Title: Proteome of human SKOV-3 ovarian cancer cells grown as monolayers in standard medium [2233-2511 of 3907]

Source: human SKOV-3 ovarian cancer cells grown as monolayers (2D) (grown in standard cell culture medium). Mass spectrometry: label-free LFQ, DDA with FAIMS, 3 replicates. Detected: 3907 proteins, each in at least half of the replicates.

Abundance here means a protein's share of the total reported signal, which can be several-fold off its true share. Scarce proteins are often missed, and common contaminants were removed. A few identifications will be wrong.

2233. Secretory carrier-associated membrane protein 3 (SCAMP3); 33 ppm
2234. Protein LSM14 homolog B (LSM14B); 33 ppm
2235. Endoplasmic reticulum aminopeptidase 2 (ERAP2); 33 ppm
2236. Cytochrome c oxidase assembly factor 6 homolog (COA6); 33 ppm
2237. Proline and serine-rich protein 2 (PROSER2); 33 ppm
2238. GTP:AMP phosphotransferase AK3, mitochondrial (AK3); 33 ppm
2239. Dynactin subunit 4 (DCTN4); 33 ppm
2240. Cyclin-dependent kinases regulatory subunit 1 (CKS1B); 33 ppm
2241. Translocation protein SEC63 homolog (SEC63); 33 ppm
2242. NHL repeat-containing protein 2 (NHLRC2); 33 ppm
2243. Proline-, glutamic acid- and leucine-rich protein 1 (PELP1); 33 ppm
2244. Stromal cell-derived factor 2 (SDF2); 33 ppm
2245. Synaptosomal-associated protein 23 (SNAP23); 33 ppm
2246. Homeobox protein Hox-B6 (HOXB6); 33 ppm
2247. Poliovirus receptor (PVR); 33 ppm
2248. FERM, ARHGEF and pleckstrin domain-containing protein 1 (FARP1); 33 ppm
2249. Large ribosomal subunit protein uL16m (MRPL16); 33 ppm
2250. Nucleolar protein 10 (NOL10); 33 ppm
2251. E3 ubiquitin-protein ligase RNF213 (RNF213); 33 ppm
2252. DNA-directed RNA polymerase II subunit RPB9 (POLR2I); 32 ppm
2253. DNA replication complex GINS protein PSF1 (GINS1); 32 ppm
2254. NF-kappa-B-repressing factor (NKRF); 32 ppm
2255. Golgi-specific brefeldin A-resistance guanine nucleotide exchange factor 1 (GBF1); 32 ppm
2256. Actin nucleation-promoting factor WASL (WASL); 32 ppm
2257. Mothers against decapentaplegic homolog 3 (SMAD3); 32 ppm
2258. AT-rich interactive domain-containing protein 1A (ARID1A); 32 ppm
2259. Epidermal growth factor receptor substrate 15 (EPS15); 32 ppm
2260. Ethylmalonyl-CoA decarboxylase (ECHDC1); 32 ppm
2261. NF-X1-type zinc finger protein NFXL1 (NFXL1); 32 ppm
2262. Protein KRI1 homolog (KRI1); 32 ppm
2263. General transcription factor 3C polypeptide 5 (GTF3C5); 32 ppm
2264. BolA-like protein 3 (BOLA3); 32 ppm
2265. Large ribosomal subunit protein mL37 (MRPL37); 32 ppm
2266. Coiled-coil domain-containing protein 9B (CCDC9B); 32 ppm
2267. Oxaloacetate tautomerase FAHD2A, mitochondrial (FAHD2A/FAHD2B); 32 ppm
2268. DNA-directed RNA polymerases I and III subunit RPAC2 (POLR1D); 32 ppm
2269. OTU domain-containing protein 4 (OTUD4); 32 ppm
2270. Caspase-8 (CASP8); 32 ppm
2271. Small ribosomal subunit protein mS34 (MRPS34); 32 ppm
2272. Ubiquitin carboxyl-terminal hydrolase 8 (USP8); 32 ppm
2273. Golgin subfamily A member 4 (GOLGA4); 32 ppm
2274. Gamma-interferon-inducible protein 16 (IFI16); 32 ppm
2275. Periphilin-1 (PPHLN1); 32 ppm
2276. Alanine--tRNA ligase, mitochondrial (AARS2); 32 ppm
2277. Rho guanine nucleotide exchange factor 7 (ARHGEF7); 32 ppm
2278. Wings apart-like protein homolog (WAPL); 32 ppm
2279. Bystin (BYSL); 32 ppm
2280. Lysocardiolipin acyltransferase 1 (LCLAT1); 32 ppm
2281. Pre-mRNA-splicing factor 38A (PRPF38A); 32 ppm
2282. Disks large-associated protein 5 (DLGAP5); 32 ppm
2283. NADH dehydrogenase [ubiquinone] iron-sulfur protein 3, mitochondrial (NDUFS3); 31 ppm
2284. LIM and calponin homology domains-containing protein 1 (LIMCH1); 31 ppm
2285. Protein O-glucosyltransferase 3 (POGLUT3); 31 ppm
2286. Protein adenylyltransferase SelO, mitochondrial (SELENOO); 31 ppm
2287. Serpin B5 (SERPINB5); 31 ppm
2288. Tyrosine-protein kinase receptor UFO (AXL); 31 ppm, detected in 2 of 3
2289. Voltage-gated monoatomic cation channel TMEM109 (TMEM109); 31 ppm, detected in 2 of 3
2290. Cleavage stimulation factor subunit 1 (CSTF1); 31 ppm
2291. Sorbitol dehydrogenase (SORD); 31 ppm
2292. CXXC motif containing zinc binding protein (CZIB); 31 ppm
2293. NADH dehydrogenase [ubiquinone] 1 beta subcomplex subunit 8, mitochondrial (NDUFB8); 31 ppm
2294. Cytokine-like nuclear factor N-PAC (GLYR1); 31 ppm
2295. Prolyl 3-hydroxylase 2 (P3H2); 31 ppm
2296. Target of Myb1 membrane trafficking protein (TOM1); 31 ppm
2297. UV excision repair protein RAD23 homolog A (RAD23A); 31 ppm
2298. Kanadaptin (SLC4A1AP); 31 ppm
2299. Tyrosine-protein kinase BAZ1B (BAZ1B); 31 ppm
2300. Histone RNA hairpin-binding protein (SLBP); 31 ppm
2301. Large ribosomal subunit protein bL32m (MRPL32); 31 ppm
2302. Putative RNA-binding protein 15B (RBM15B); 31 ppm
2303. Ras-related protein Ral-A (RALA); 31 ppm
2304. Protein bicaudal D homolog 1 (BICD1); 31 ppm
2305. Procollagen-lysine,2-oxoglutarate 5-dioxygenase 2 (PLOD2); 31 ppm
2306. Cyclin-dependent kinases regulatory subunit 2 (CKS2); 31 ppm
2307. Serpin B8 (SERPINB8); 31 ppm
2308. U6 snRNA-associated Sm-like protein LSm8 (LSM8); 31 ppm
2309. MAP kinase-activated protein kinase 3 (MAPKAPK3); 31 ppm
2310. Myelin expression factor 2 (MYEF2); 31 ppm
2311. Proteasome subunit beta type-10 (PSMB10); 31 ppm
2312. E3 ubiquitin-protein ligase TRIM33 (TRIM33); 31 ppm
2313. Cyclin-dependent kinase 2 (CDK2); 31 ppm
2314. Chromatin assembly factor 1 subunit B (CHAF1B); 31 ppm
2315. BAG family molecular chaperone regulator 1 (BAG1); 31 ppm, detected in 2 of 3
2316. Probable ATP-dependent RNA helicase DDX10 (DDX10); 31 ppm
2317. DNA mismatch repair protein Msh2 (MSH2); 31 ppm
2318. Merlin (NF2); 31 ppm
2319. Serine palmitoyltransferase 1 (SPTLC1); 31 ppm
2320. ATP synthase F(0) complex subunit k, mitochondrial (ATP5MK); 31 ppm
2321. Zinc finger protein 706 (ZNF706); 31 ppm
2322. Proteasome maturation protein (POMP); 31 ppm
2323. Reticulon-3 (RTN3); 30 ppm, detected in 2 of 3
2324. [F-actin]-monooxygenase MICAL1 (MICAL1); 30 ppm
2325. Uroporphyrinogen decarboxylase (UROD); 30 ppm
2326. Serpin B9 (SERPINB9); 30 ppm
2327. Activator of basal transcription 1 (ABT1); 30 ppm
2328. E3 ubiquitin-protein ligase ZFP91 (ZFP91); 30 ppm
2329. Apoptosis-stimulating of p53 protein 2 (TP53BP2); 30 ppm
2330. Protein regulator of cytokinesis 1 (PRC1); 30 ppm
2331. Mannosyl-oligosaccharide glucosidase (MOGS); 30 ppm
2332. Alpha-N-acetylgalactosaminidase (NAGA); 30 ppm
2333. Deubiquitinating protein VCPIP1 (VCPIP1); 30 ppm
2334. Zinc finger protein ubi-d4 (DPF2); 30 ppm
2335. FAS-associated factor 1 (FAF1); 30 ppm
2336. RNA exonuclease 4 (REXO4); 30 ppm
2337. Nuclear RNA export factor 1 (NXF1); 30 ppm
2338. ATP-dependent RNA helicase DDX18 (DDX18); 30 ppm
2339. Remodeling and spacing factor 1 (RSF1); 30 ppm
2340. Pleckstrin homology domain-containing family A member 5 (PLEKHA5); 30 ppm
2341. CCN family member 1 (CCN1); 30 ppm
2342. Twinfilin-2 (TWF2); 30 ppm
2343. DCN1-like protein 1 (DCUN1D1); 30 ppm
2344. Ribosome quality control complex subunit NEMF (NEMF); 30 ppm
2345. Ubiquinol-cytochrome c reductase complex assembly factor 2 (UQCC2); 30 ppm
2346. Regulator of nonsense transcripts 2 (UPF2); 30 ppm
2347. Ubiquitin carboxyl-terminal hydrolase 7 (USP7); 30 ppm
2348. Serine/threonine-protein kinase 10 (STK10); 30 ppm
2349. Guanylate-binding protein 1 (GBP1); 30 ppm
2350. Pleckstrin homology-like domain family A member 2 (PHLDA2); 30 ppm
2351. Mediator of RNA polymerase II transcription subunit 1 (MED1); 30 ppm
2352. Gem-associated protein 5 (GEMIN5); 30 ppm
2353. Alanyl-tRNA editing protein Aarsd1 (AARSD1); 30 ppm
2354. U4/U6.U5 small nuclear ribonucleoprotein 27 kDa protein (SNRNP27); 30 ppm
2355. Peptidyl-prolyl cis-trans isomerase FKBP5 (FKBP5); 30 ppm
2356. Acyl-CoA-binding domain-containing protein 6 (ACBD6); 30 ppm
2357. Nuclear factor 1 C-type (NFIC); 30 ppm
2358. Cytoskeleton-associated protein 2 (CKAP2); 30 ppm
2359. Melanoma inhibitory activity protein 2 (MIA2); 30 ppm
2360. sn-1-specific diacylglycerol lipase ABHD11 (ABHD11); 29 ppm
2361. 26S proteasome non-ATPase regulatory subunit 14 (PSMD14); 29 ppm
2362. Prostaglandin reductase 2 (PTGR2); 29 ppm
2363. Ribosomal biogenesis protein LAS1L (LAS1L); 29 ppm
2364. Nucleolar protein 16 (NOP16); 29 ppm
2365. Platelet-activating factor acetylhydrolase IB subunit beta (PAFAH1B1); 29 ppm
2366. Arginine/serine-rich coiled-coil protein 2 (RSRC2); 29 ppm
2367. Kinesin-like protein KIF3B (KIF3B); 29 ppm
2368. Ribosome-recycling factor, mitochondrial (MRRF); 29 ppm
2369. Exocyst complex component 3 (EXOC3); 29 ppm
2370. Large ribosomal subunit protein uL18m (MRPL18); 29 ppm
2371. Kin of IRRE-like protein 1 (KIRREL1); 29 ppm
2372. EH domain-binding protein 1 (EHBP1); 29 ppm
2373. E1A-binding protein p400 (EP400); 29 ppm
2374. Surfeit locus protein 6 (SURF6); 29 ppm
2375. Transcriptional regulator ATRX (ATRX); 29 ppm
2376. Septin-6 (SEPTIN6); 29 ppm
2377. Syntenin-1 (SDCBP); 29 ppm
2378. Protein HTATIP2 (HTATIP2); 29 ppm
2379. Zinc finger C2HC domain-containing protein 1A (ZC2HC1A); 29 ppm
2380. BAG family molecular chaperone regulator 5 (BAG5); 29 ppm
2381. Cyclin-T1 (CCNT1); 29 ppm
2382. Large ribosomal subunit protein mL39 (MRPL39); 29 ppm
2383. GTPase Era, mitochondrial (ERAL1); 29 ppm
2384. Aminoacylase-1 (ACY1); 29 ppm
2385. Endoplasmic reticulum junction formation protein lunapark (LNPK); 29 ppm
2386. Replication protein A 70 kDa DNA-binding subunit (RPA1); 29 ppm
2387. THAP domain-containing protein 11 (THAP11); 29 ppm
2388. Tubulin-specific chaperone E (TBCE); 29 ppm
2389. Crk-like protein (CRKL); 29 ppm, detected in 2 of 3
2390. 5'-AMP-activated protein kinase catalytic subunit alpha-1 (PRKAA1); 29 ppm
2391. Something about silencing protein 10 (UTP3); 29 ppm
2392. Girdin (CCDC88A); 29 ppm
2393. Pleckstrin homology domain-containing family A member 6 (PLEKHA6); 29 ppm
2394. Tyrosine--tRNA ligase, mitochondrial (YARS2); 29 ppm
2395. MORC family CW-type zinc finger protein 3 (MORC3); 29 ppm
2396. COP9 signalosome complex subunit 7a (COPS7A); 29 ppm, detected in 2 of 3
2397. Immunity-related GTPase family Q protein (IRGQ); 29 ppm
2398. AN1-type zinc finger protein 6 (ZFAND6); 29 ppm
2399. Eukaryotic translation initiation factor 4 gamma 3 (EIF4G3); 29 ppm
2400. Ubiquinone biosynthesis protein COQ9, mitochondrial (COQ9); 29 ppm
2401. Bifunctional coenzyme A synthase (COASY); 28 ppm
2402. Protein tyrosine phosphatase type IVA 2 (PTP4A2); 28 ppm
2403. Translocon-associated protein subunit delta (SSR4); 28 ppm, detected in 2 of 3
2404. Nuclear pore membrane glycoprotein 210 (NUP210); 28 ppm
2405. RNA-binding protein 34 (RBM34); 28 ppm
2406. DIS3-like exonuclease 2 (DIS3L2); 28 ppm
2407. Large ribosomal subunit protein mL64 (GADD45GIP1); 28 ppm
2408. Palmitoyl-protein thioesterase ABHD10, mitochondrial (ABHD10); 28 ppm
2409. Tyrosine-protein phosphatase non-receptor type 1 (PTPN1); 28 ppm
2410. Ketosamine-3-kinase (FN3KRP); 28 ppm
2411. Actin-related protein 2/3 complex subunit 1A (ARPC1A); 28 ppm, detected in 2 of 3
2412. Protein CASC3 (CASC3); 28 ppm
2413. Ubiquitin-conjugating enzyme E2 D2 (UBE2D2); 28 ppm, detected in 2 of 3
2414. COP9 signalosome complex subunit 5 (COPS5); 28 ppm
2415. KRR1 small subunit processome component homolog (KRR1); 28 ppm
2416. Methylthioribulose-1-phosphate dehydratase (APIP); 28 ppm
2417. HLA class I histocompatibility antigen, alpha chain F (HLA-F); 28 ppm
2418. Formin-binding protein 1 (FNBP1); 28 ppm
2419. Zinc finger matrin-type protein 2 (ZMAT2); 28 ppm
2420. Small glutamine-rich tetratricopeptide repeat-containing protein beta (SGTB); 28 ppm
2421. Small integral membrane protein 20 (SMIM20); 28 ppm
2422. Oxysterol-binding protein-related protein 11 (OSBPL11); 28 ppm
2423. E3 ubiquitin-protein ligase Itchy homolog (ITCH); 28 ppm
2424. Histone-lysine N-methyltransferase EHMT1 (EHMT1); 28 ppm
2425. Rho GTPase-activating protein 12 (ARHGAP12); 28 ppm
2426. Zinc finger protein 593 (ZNF593); 28 ppm
2427. Sideroflexin-3 (SFXN3); 28 ppm
2428. TRAF-type zinc finger domain-containing protein 1 (TRAFD1); 28 ppm
2429. V-type proton ATPase catalytic subunit A (ATP6V1A); 28 ppm
2430. G protein-regulated inducer of neurite outgrowth 1 (GPRIN1); 28 ppm
2431. Deoxycytidine kinase (DCK); 28 ppm
2432. CLIP-associating protein 2 (CLASP2); 27 ppm
2433. Chromatin assembly factor 1 subunit A (CHAF1A); 27 ppm
2434. ER membrane protein complex subunit 2 (EMC2); 27 ppm
2435. Extended synaptotagmin-2 (ESYT2); 27 ppm
2436. Vacuolar protein sorting-associated protein 4A (VPS4A); 27 ppm
2437. Exosome complex component RRP43 (EXOSC8); 27 ppm
2438. Intersectin-2 (ITSN2); 27 ppm
2439. Glia-derived nexin (SERPINE2); 27 ppm
2440. Nucleolar protein 14 (NOP14); 27 ppm
2441. Probable glutathione peroxidase 8 (GPX8); 27 ppm
2442. Ubiquitin-conjugating enzyme E2 S (UBE2S); 27 ppm
2443. Nuclear receptor-binding protein (NRBP1); 27 ppm
2444. Spindlin-1 (SPIN1); 27 ppm
2445. Reticulocalbin-2 (RCN2); 27 ppm
2446. Calcium-binding protein 39 (CAB39); 27 ppm
2447. Chromosome transmission fidelity protein 18 homolog (CHTF18); 27 ppm
2448. Phosphofurin acidic cluster sorting protein 1 (PACS1); 27 ppm
2449. Large ribosomal subunit protein mL40 (MRPL40); 27 ppm
2450. DNA-directed RNA polymerase I subunit RPA1 (POLR1A); 27 ppm
2451. Glycogen synthase kinase-3 beta (GSK3B); 27 ppm
2452. SNARE-associated protein Snapin (SNAPIN); 27 ppm
2453. Vesicle-associated membrane protein 8 (VAMP8); 27 ppm
2454. 3'(2'),5'-bisphosphate nucleotidase 1 (BPNT1); 27 ppm
2455. Nuclear transcription factor Y subunit gamma (NFYC); 27 ppm
2456. Activating signal cointegrator 1 (TRIP4); 27 ppm
2457. Ras-related protein Rab-13 (RAB13); 27 ppm
2458. Sororin (CDCA5); 27 ppm
2459. Ubiquitin-conjugating enzyme E2 R2 (UBE2R2); 27 ppm
2460. Mitotic spindle assembly checkpoint protein MAD1 (MAD1L1); 27 ppm
2461. Kinesin-like protein KIF13B (KIF13B); 27 ppm
2462. Ubiquitin domain-containing protein UBFD1 (UBFD1); 27 ppm, detected in 2 of 3
2463. Serine/threonine-protein phosphatase 1 regulatory subunit 10 (PPP1R10); 27 ppm
2464. N-acetylgalactosamine-6-sulfatase (GALNS); 27 ppm
2465. Zinc finger CCCH domain-containing protein 13 (ZC3H13); 27 ppm
2466. Splicing factor, suppressor of white-apricot homolog (SFSWAP); 26 ppm
2467. Tetratricopeptide repeat protein 4 (TTC4); 26 ppm
2468. Lipid droplet-regulating VLDL assembly factor AUP1 (AUP1); 26 ppm
2469. Aspartate aminotransferase, cytoplasmic (GOT1); 26 ppm
2470. Plasma membrane calcium-transporting ATPase 4 (ATP2B4); 26 ppm
2471. Corrinoid adenosyltransferase MMAB (MMAB); 26 ppm
2472. B-cell CLL/lymphoma 9-like protein (BCL9L); 26 ppm
2473. Disco-interacting protein 2 homolog B (DIP2B); 26 ppm
2474. Unconventional myosin-Va (MYO5A); 26 ppm
2475. Exosome complex component RRP40 (EXOSC3); 26 ppm
2476. ATP-dependent zinc metalloprotease YME1L1 (YME1L1); 26 ppm
2477. Protein CUSTOS (CUSTOS); 26 ppm
2478. Cdc42 effector protein 4 (CDC42EP4); 26 ppm
2479. Peroxisomal biogenesis factor 19 (PEX19); 26 ppm
2480. Snurportin-1 (SNUPN); 26 ppm
2481. Histone PARylation factor 1 (HPF1); 26 ppm
2482. HCLS1-binding protein 3 (HS1BP3); 26 ppm
2483. Nuclear cap-binding protein subunit 1 (NCBP1); 26 ppm
2484. DnaJ homolog subfamily C member 1 (DNAJC1); 26 ppm
2485. Coiled-coil domain-containing protein 43 (CCDC43); 26 ppm
2486. Centrin-2 (CETN2/CETN1); 26 ppm
2487. Uracil-DNA glycosylase (UNG); 26 ppm
2488. Exosome complex component RRP42 (EXOSC7); 26 ppm
2489. Charged multivesicular body protein 6 (CHMP6); 26 ppm, detected in 2 of 3
2490. Coiled-coil domain-containing protein 137 (CCDC137); 26 ppm
2491. Nucleolar protein 6 (NOL6); 26 ppm
2492. SURP and G-patch domain-containing protein 1 (SUGP1); 26 ppm
2493. Transducin beta-like protein 3 (TBL3); 26 ppm
2494. Ubiquitin carboxyl-terminal hydrolase 15 (USP15); 26 ppm
2495. Arginyl-tRNA--protein transferase 1 (ATE1); 26 ppm
2496. Trafficking protein particle complex subunit 3 (TRAPPC3); 25 ppm
2497. 7SK snRNA methylphosphate capping enzyme (MEPCE); 25 ppm
2498. Egl nine homolog 1 (EGLN1); 25 ppm
2499. Glucose-induced degradation protein 8 homolog (GID8); 25 ppm
2500. Myelin protein zero-like protein 1 (MPZL1); 25 ppm
2501. ESF1 homolog (ESF1); 25 ppm
2502. COP9 signalosome complex subunit 7b (COPS7B); 25 ppm, detected in 2 of 3
2503. Lysosome membrane protein 2 (SCARB2); 25 ppm
2504. Dihydropyrimidinase-related protein 4 (DPYSL4); 25 ppm
2505. Kinetochore protein Spc25 (SPC25); 25 ppm
2506. mRNA cap guanine-N(7) methyltransferase (RNMT); 25 ppm
2507. SWI/SNF-related matrix-associated actin-dependent regulator of chromatin subfamily E member 1 (SMARCE1); 25 ppm, detected in 2 of 3
2508. Methyl-CpG-binding domain protein 2 (MBD2); 25 ppm
2509. F-actin-capping protein subunit alpha-2 (CAPZA2); 25 ppm
2510. Iron-sulfur cluster assembly 1 homolog, mitochondrial (ISCA1); 25 ppm
2511. G protein pathway suppressor 2 (GPS2); 25 ppm